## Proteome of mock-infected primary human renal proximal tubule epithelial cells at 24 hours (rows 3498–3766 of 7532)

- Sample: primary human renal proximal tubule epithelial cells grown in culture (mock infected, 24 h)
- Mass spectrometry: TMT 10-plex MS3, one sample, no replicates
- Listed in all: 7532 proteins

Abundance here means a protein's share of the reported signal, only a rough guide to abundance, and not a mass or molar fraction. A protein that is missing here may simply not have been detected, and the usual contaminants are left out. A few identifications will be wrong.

- WDR26 (WD repeat-containing protein 26)	73 ppm
- RAB32 (Ras-related protein Rab-32)	73 ppm
- ELL (RNA polymerase II elongation factor ELL)	73 ppm
- PPIL4 (Peptidyl-prolyl cis-trans isomerase-like 4)	73 ppm
- REXO2 (Oligoribonuclease, mitochondrial)	73 ppm
- ERCC2 (General transcription and DNA repair factor IIH helicase subunit XPD)	73 ppm
- FRMD8 (FERM domain-containing protein 8)	73 ppm
- H1-0 (Histone H1.0)	73 ppm
- TRABD (TraB domain-containing protein)	73 ppm
- GALNT10 (Polypeptide N-acetylgalactosaminyltransferase 10)	73 ppm
- AAMP (Angio-associated migratory cell protein)	73 ppm
- KDM5B (Lysine-specific demethylase 5B)	73 ppm
- GXYLT1 (Glucoside xylosyltransferase 1)	72 ppm
- TIMM13 (Mitochondrial import inner membrane translocase subunit Tim13)	72 ppm
- VPS52 (Vacuolar protein sorting-associated protein 52 homolog)	72 ppm
- KLHL7 (Kelch-like protein 7)	72 ppm
- PDLIM2 (PDZ and LIM domain protein 2)	72 ppm
- CRLF3 (Cytokine receptor-like factor 3)	72 ppm
- RBMS1 (RNA-binding motif, single-stranded-interacting protein 1)	72 ppm
- MSH3 (DNA mismatch repair protein Msh3)	72 ppm
- RICTOR (Rapamycin-insensitive companion of mTOR)	72 ppm
- AFG2B (ATPase family gene 2 protein homolog B)	72 ppm
- C1orf122 (Uncharacterized protein C1orf122)	72 ppm
- BBX (HMG box transcription factor BBX)	72 ppm
- ANKRD50 (Ankyrin repeat domain-containing protein 50)	72 ppm
- RBM12B (RNA-binding protein 12B)	72 ppm
- SCAF11 (Protein SCAF11)	72 ppm
- IRAK4 (Interleukin-1 receptor-associated kinase 4)	72 ppm
- GTF2H1 (General transcription factor IIH subunit 1)	72 ppm
- PDCL3 (Phosducin-like protein 3)	72 ppm
- MYO10 (Unconventional myosin-X)	72 ppm
- CBFB (Core-binding factor subunit beta)	72 ppm
- ISY1 (Pre-mRNA-splicing factor ISY1 homolog)	72 ppm
- CIAO1 (Probable cytosolic iron-sulfur protein assembly protein CIAO1)	72 ppm
- SRBD1 (S1 RNA-binding domain-containing protein 1)	72 ppm
- TM9SF4 (Transmembrane 9 superfamily member 4)	72 ppm
- Q6ZSR9 (Uncharacterized protein FLJ45252)	72 ppm
- GCSH (Glycine cleavage system H protein, mitochondrial)	72 ppm
- PLCD1 (1-phosphatidylinositol 4,5-bisphosphate phosphodiesterase delta-1)	72 ppm
- PLEK2 (Pleckstrin-2)	72 ppm
- MRPL57 (Large ribosomal subunit protein mL63)	71 ppm
- AMD1 (S-adenosylmethionine decarboxylase proenzyme)	71 ppm
- CEP250 (Centrosome-associated protein CEP250)	71 ppm
- HGD (Homogentisate 1,2-dioxygenase)	71 ppm
- ISOC2 (Isochorismatase domain-containing protein 2)	71 ppm
- COMMD1 (COMM domain-containing protein 1)	71 ppm
- SLC27A1 (Long-chain fatty acid transport protein 1)	71 ppm
- MIDEAS (Mitotic deacetylase-associated SANT domain protein)	71 ppm
- SLC12A7 (Solute carrier family 12 member 7)	71 ppm
- SLCO4C1 (Solute carrier organic anion transporter family member 4C1)	71 ppm
- MRPS23 (Small ribosomal subunit protein mS23)	71 ppm
- HEXA (Beta-hexosaminidase subunit alpha)	71 ppm
- NT5C2 (Cytosolic purine 5'-nucleotidase)	71 ppm
- MCEE (Methylmalonyl-CoA epimerase, mitochondrial)	71 ppm
- IFIH1 (Interferon-induced helicase C domain-containing protein 1)	71 ppm
- KPNA1 (Importin subunit alpha-5)	71 ppm
- LLGL2 (LLGL scribble cell polarity complex component 2)	71 ppm
- NUP62 (Nuclear pore glycoprotein p62)	71 ppm
- BCAS2 (Pre-mRNA-splicing factor SPF27)	71 ppm
- TSC1 (Hamartin)	71 ppm
- PPP4R2 (Serine/threonine-protein phosphatase 4 regulatory subunit 2)	71 ppm
- COMMD10 (COMM domain-containing protein 10)	71 ppm
- GSTM5 (Glutathione S-transferase Mu 5)	71 ppm
- THTPA (Thiamine-triphosphatase)	71 ppm
- PAM (Peptidyl-glycine alpha-amidating monooxygenase)	71 ppm
- WDR33 (pre-mRNA 3' end processing protein WDR33)	71 ppm
- GATC (Glutamyl-tRNA(Gln) amidotransferase subunit C, mitochondrial)	71 ppm
- CNOT6L (CCR4-NOT transcription complex subunit 6-like)	71 ppm
- MED13 (Mediator of RNA polymerase II transcription subunit 13)	71 ppm
- STX18 (Syntaxin-18)	71 ppm
- FHOD3 (FH1/FH2 domain-containing protein 3)	70 ppm
- CCDC9B (Coiled-coil domain-containing protein 9B)	70 ppm
- TRPT1 (tRNA 2'-phosphotransferase 1)	70 ppm
- PI4KB (Phosphatidylinositol 4-kinase beta)	70 ppm
- NDUFA12 (NADH dehydrogenase [ubiquinone] 1 alpha subcomplex subunit 12)	70 ppm
- GOLPH3L (Golgi phosphoprotein 3-like)	70 ppm
- NUP37 (Nucleoporin Nup37)	70 ppm
- IFT172 (Intraflagellar transport protein 172 homolog)	70 ppm
- MOB1B (MOB kinase activator 1B)	70 ppm
- MRPL11 (Large ribosomal subunit protein uL11m)	70 ppm
- ACADSB (Short/branched chain specific acyl-CoA dehydrogenase, mitochondrial)	70 ppm
- SHROOM2 (Protein Shroom2)	70 ppm
- ELAVL1 (ELAV-like protein 1)	70 ppm
- INTS3 (Integrator complex subunit 3)	70 ppm
- FKBP2 (Peptidyl-prolyl cis-trans isomerase FKBP2)	70 ppm
- PRPF39 (Pre-mRNA-processing factor 39)	70 ppm
- DPY19L1 (Protein C-mannosyl-transferase DPY19L1)	70 ppm
- WDR77 (Methylosome protein WDR77)	70 ppm
- ORC4 (Origin recognition complex subunit 4)	70 ppm
- ATP12A (Potassium-transporting ATPase alpha chain 2)	70 ppm
- LEO1 (RNA polymerase-associated protein LEO1)	70 ppm
- HEATR3 (HEAT repeat-containing protein 3)	70 ppm
- GNA12 (Guanine nucleotide-binding protein subunit alpha-12)	70 ppm
- FAS (Tumor necrosis factor receptor superfamily member 6)	70 ppm
- C19orf53 (Leydig cell tumor 10 kDa protein homolog)	70 ppm
- UHRF2 (E3 ubiquitin-protein ligase UHRF2)	70 ppm
- CASP4 (Caspase-4)	70 ppm
- INPP4B (Inositol polyphosphate 4-phosphatase type II)	70 ppm
- ARL1 (ADP-ribosylation factor-like protein 1)	70 ppm
- SAR1A (Small COPII coat GTPase SAR1A)	70 ppm
- TRAPPC10 (Trafficking protein particle complex subunit 10)	70 ppm
- SLC15A4 (Solute carrier family 15 member 4)	70 ppm
- FTSJ1 (tRNA (cytidine(32)/guanosine(34)-2'-O)-methyltransferase)	70 ppm
- PLEKHG3 (Pleckstrin homology domain-containing family G member 3)	70 ppm
- FBXO38 (F-box only protein 38)	70 ppm
- SCRN1 (Secernin-1)	70 ppm
- GTF3C3 (General transcription factor 3C polypeptide 3)	69 ppm
- UEVLD (Ubiquitin-conjugating enzyme E2 variant 3)	69 ppm
- ABHD12 (Lysophosphatidylserine lipase ABHD12)	69 ppm
- DHCR7 (7-dehydrocholesterol reductase)	69 ppm
- GALK2 (N-acetylgalactosamine kinase)	69 ppm
- ATG12 (Ubiquitin-like protein ATG12)	69 ppm
- TBC1D2B (TBC1 domain family member 2B)	69 ppm
- RRAD (GTP-binding protein RAD)	69 ppm
- SPINT1 (Kunitz-type protease inhibitor 1)	69 ppm
- CERS2 (Ceramide synthase 2)	69 ppm
- TTC39B (Tetratricopeptide repeat protein 39B)	69 ppm
- TRIM26 (Tripartite motif-containing protein 26)	69 ppm
- SOAT1 (Sterol O-acyltransferase 1)	69 ppm
- FADS3 (Fatty acid desaturase 3)	69 ppm
- KDM4B (Lysine-specific demethylase 4B)	69 ppm
- HPCAL1 (Hippocalcin-like protein 1)	69 ppm
- MTX1 (Metaxin-1)	69 ppm
- VTI1B (Vesicle transport through interaction with t-SNAREs homolog 1B)	69 ppm
- UQCC2 (Ubiquinol-cytochrome c reductase complex assembly factor 2)	69 ppm
- DNAJC21 (DnaJ homolog subfamily C member 21)	69 ppm
- WDR46 (WD repeat-containing protein 46)	69 ppm
- SNX12 (Sorting nexin-12)	69 ppm
- ANKRD13A (Ankyrin repeat domain-containing protein 13A)	69 ppm
- RAB12 (Ras-related protein Rab-12)	69 ppm
- MARS2 (Methionine--tRNA ligase, mitochondrial)	69 ppm
- MRTFB (Myocardin-related transcription factor B)	69 ppm
- TUBG1 (Tubulin gamma-1 chain)	69 ppm
- TJAP1 (Tight junction-associated protein 1)	69 ppm
- JAG1 (Protein jagged-1)	69 ppm
- CAMSAP3 (Calmodulin-regulated spectrin-associated protein 3)	69 ppm
- TRIM56 (E3 ubiquitin-protein ligase TRIM56)	69 ppm
- YTHDF1 (YTH domain-containing family protein 1)	69 ppm
- NAGLU (Alpha-N-acetylglucosaminidase)	69 ppm
- COMMD6 (COMM domain-containing protein 6)	69 ppm
- NAA25 (N-alpha-acetyltransferase 25, NatB auxiliary subunit)	69 ppm
- IDI1 (Isopentenyl-diphosphate Delta-isomerase 1)	69 ppm
- RNF167 (E3 ubiquitin-protein ligase RNF167)	69 ppm
- TMEM65 (Transmembrane protein 65)	69 ppm
- PIP5K1A (Phosphatidylinositol 4-phosphate 5-kinase type-1 alpha)	69 ppm
- NDUFA7 (NADH dehydrogenase [ubiquinone] 1 alpha subcomplex subunit 7)	69 ppm
- MCAT (Malonyl-CoA-acyl carrier protein transacylase, mitochondrial)	69 ppm
- PPP3R1 (Calcineurin subunit B type 1)	69 ppm
- hCG_1984214 (Small ribosomal subunit protein uS17m)	69 ppm
- GK (Glycerol kinase)	68 ppm
- POLR3D (DNA-directed RNA polymerase III subunit RPC4)	68 ppm
- CAVIN3 (Caveolae-associated protein 3)	68 ppm
- OPLAH (5-oxoprolinase)	68 ppm
- GID8 (Glucose-induced degradation protein 8 homolog)	68 ppm
- PAXX (Protein PAXX)	68 ppm
- STK4 (Serine/threonine-protein kinase 4)	68 ppm
- ATP6V0A2 (V-type proton ATPase 116 kDa subunit a 2)	68 ppm
- RNF114 (E3 ubiquitin-protein ligase RNF114)	68 ppm
- PDLIM4 (PDZ and LIM domain protein 4)	68 ppm
- PYROXD1 (Pyridine nucleotide-disulfide oxidoreductase domain-containing protein 1)	68 ppm
- DDX52 (Probable ATP-dependent RNA helicase DDX52)	68 ppm
- HECTD3 (E3 ubiquitin-protein ligase HECTD3)	68 ppm
- IMP3 (U3 small nucleolar ribonucleoprotein protein IMP3)	68 ppm
- CTSH (Pro-cathepsin H)	68 ppm
- SRPK1 (SRSF protein kinase 1)	68 ppm
- MRPS12 (Small ribosomal subunit protein uS12m)	68 ppm
- TRAPPC12 (Trafficking protein particle complex subunit 12)	68 ppm
- SLC38A1 (Sodium-coupled neutral amino acid transporter 1)	68 ppm
- CPNE1 (Copine-1)	68 ppm
- GRK2 (Beta-adrenergic receptor kinase 1)	68 ppm
- RANBP9 (Ran-binding protein 9)	68 ppm
- TMEM9B (Transmembrane protein 9B)	68 ppm
- TBC1D17 (TBC1 domain family member 17)	68 ppm
- GNPTAB (N-acetylglucosamine-1-phosphotransferase subunits alpha/beta)	68 ppm
- ZNF318 (Zinc finger protein 318)	68 ppm
- DHTKD1 (2-oxoadipate dehydrogenase complex component E1)	68 ppm
- PTK2B (Protein-tyrosine kinase 2-beta)	68 ppm
- MX1 (Interferon-induced GTP-binding protein Mx1)	68 ppm
- RNF13 (E3 ubiquitin-protein ligase RNF13)	68 ppm
- TRIM24 (Transcription intermediary factor 1-alpha)	68 ppm
- SYPL1 (Synaptophysin-like protein 1)	68 ppm
- IFIT1 (Antiviral innate immune response effector IFIT1)	68 ppm
- ADAM17 (Disintegrin and metalloproteinase domain-containing protein 17)	68 ppm
- SCYL2 (SCY1-like protein 2)	68 ppm
- FKBP7 (Peptidyl-prolyl cis-trans isomerase FKBP7)	68 ppm
- CCNH (Cyclin-H)	68 ppm
- LTBP4 (Latent-transforming growth factor beta-binding protein 4)	67 ppm
- DCTPP1 (dCTP pyrophosphatase 1)	67 ppm
- LRRC8A (Volume-regulated anion channel subunit LRRC8A)	67 ppm
- MFGE8 (Lactadherin)	67 ppm
- K7EKZ2 (Uncharacterized protein)	67 ppm
- CSRP2 (Cysteine and glycine-rich protein 2)	67 ppm
- NEK4 (Serine/threonine-protein kinase Nek4)	67 ppm
- SDCCAG8 (Serologically defined colon cancer antigen 8)	67 ppm
- WAC (WW domain-containing adapter protein with coiled-coil)	67 ppm
- CAPN15 (Calpain-15)	67 ppm
- PBK (Lymphokine-activated killer T-cell-originated protein kinase)	67 ppm
- TNPO2 (Transportin-2)	67 ppm
- ZNHIT6 (Box C/D snoRNA protein 1)	67 ppm
- ABCA3 (Phospholipid-transporting ATPase ABCA3)	67 ppm
- RGS12 (Regulator of G-protein signaling 12)	67 ppm
- ATF7IP (Activating transcription factor 7-interacting protein 1)	67 ppm
- USP3 (Ubiquitin carboxyl-terminal hydrolase 3)	67 ppm
- TTC9C (Tetratricopeptide repeat protein 9C)	67 ppm
- TMCO3 (Transmembrane and coiled-coil domain-containing protein 3)	67 ppm
- MARK1 (Serine/threonine-protein kinase MARK1)	67 ppm
- UBN1 (Ubinuclein-1)	67 ppm
- DMAC2 (Distal membrane-arm assembly complex protein 2)	67 ppm
- NFU1 (NFU1 iron-sulfur cluster scaffold homolog, mitochondrial)	67 ppm
- CDK16 (Cyclin-dependent kinase 16)	67 ppm
- DENND3 (DENN domain-containing protein 3)	67 ppm
- CEP192 (Centrosomal protein of 192 kDa)	67 ppm
- GSTZ1 (Maleylacetoacetate isomerase)	67 ppm
- CXorf38 (Uncharacterized protein CXorf38)	67 ppm
- FADS1 (Acyl-CoA (8-3)-desaturase)	67 ppm
- TEAD3 (Transcriptional enhancer factor TEF-5)	67 ppm
- PJA2 (E3 ubiquitin-protein ligase Praja-2)	67 ppm
- NQO2 (Ribosyldihydronicotinamide dehydrogenase [quinone])	67 ppm
- MBD2 (Methyl-CpG-binding domain protein 2)	67 ppm
- PTEN (Phosphatidylinositol 3,4,5-trisphosphate 3-phosphatase and dual-specificity protein phosphatase PTEN)	67 ppm
- NOM1 (Nucleolar MIF4G domain-containing protein 1)	67 ppm
- RILPL1 (RILP-like protein 1)	66 ppm
- NAPRT (Nicotinate phosphoribosyltransferase)	66 ppm
- HAUS8 (HAUS augmin-like complex subunit 8)	66 ppm
- KDM5A (Lysine-specific demethylase 5A)	66 ppm
- SECISBP2 (Selenocysteine insertion sequence-binding protein 2)	66 ppm
- MRPS11 (Small ribosomal subunit protein uS11m)	66 ppm
- SF3B6 (Splicing factor 3B subunit 6)	66 ppm
- ZFYVE26 (Zinc finger FYVE domain-containing protein 26)	66 ppm
- DSCC1 (Sister chromatid cohesion protein DCC1)	66 ppm
- TOR4A (Torsin-4A)	66 ppm
- PAX8 (Paired box protein Pax-8)	66 ppm
- TRMT13 (tRNA:m(4)X modification enzyme TRM13 homolog)	66 ppm
- SMARCA2 (SWI/SNF-related matrix-associated actin-dependent regulator of chromatin subfamily A member 2)	66 ppm
- MRM1 (rRNA methyltransferase 1, mitochondrial)	66 ppm
- UTP23 (rRNA-processing protein UTP23 homolog)	66 ppm
- TIMM17B (Mitochondrial import inner membrane translocase subunit Tim17-B)	66 ppm
- RALGAPA1 (Ral GTPase-activating protein subunit alpha-1)	66 ppm
- MARF1 (Meiosis regulator and mRNA stability factor 1)	66 ppm
- BIRC2 (Baculoviral IAP repeat-containing protein 2)	66 ppm
- RMDN3 (Regulator of microtubule dynamics protein 3)	66 ppm
- PIK3C2B (Phosphatidylinositol 4-phosphate 3-kinase C2 domain-containing subunit beta)	66 ppm
- ELP4 (Elongator complex protein 4)	66 ppm
- MRPS18C (Small ribosomal subunit protein bS18m)	66 ppm
- FN3K (Fructosamine-3-kinase)	66 ppm
- SPINT2 (Kunitz-type protease inhibitor 2)	66 ppm
- EPCAM (Epithelial cell adhesion molecule)	66 ppm
- TEX10 (Testis-expressed protein 10)	66 ppm
- PUM2 (Pumilio homolog 2)	66 ppm
- BCL2L13 (Bcl-2-like protein 13)	66 ppm
- RALA (Ras-related protein Ral-A)	66 ppm
- SBNO1 (Protein strawberry notch homolog 1)	65 ppm
- MTMR3 (Phosphatidylinositol-3,5-bisphosphate 3-phosphatase MTMR3)	65 ppm
- USP32 (Ubiquitin carboxyl-terminal hydrolase 32)	65 ppm
- MAIP1 (m-AAA protease-interacting protein 1, mitochondrial)	65 ppm
- SNRPF (Small nuclear ribonucleoprotein F)	65 ppm
- HNRNPH2 (Heterogeneous nuclear ribonucleoprotein H2)	65 ppm
- AP1S1 (AP-1 complex subunit sigma-1A)	65 ppm
- MED17 (Mediator of RNA polymerase II transcription subunit 17)	65 ppm
- HAUS5 (HAUS augmin-like complex subunit 5)	65 ppm
- GOSR1 (Golgi SNAP receptor complex member 1)	65 ppm
- MRPL19 (Large ribosomal subunit protein bL19m)	65 ppm
- VPS37A (Vacuolar protein sorting-associated protein 37A)	65 ppm
- NDUFS5 (NADH dehydrogenase [ubiquinone] iron-sulfur protein 5)	65 ppm
- DNAJC17 (DnaJ homolog subfamily C member 17)	65 ppm
- GSTT2 (Glutathione S-transferase theta-2)	65 ppm
- CTSL (Procathepsin L)	65 ppm
- ALKBH5 (RNA demethylase ALKBH5)	65 ppm
- ICE2 (Little elongation complex subunit 2)	65 ppm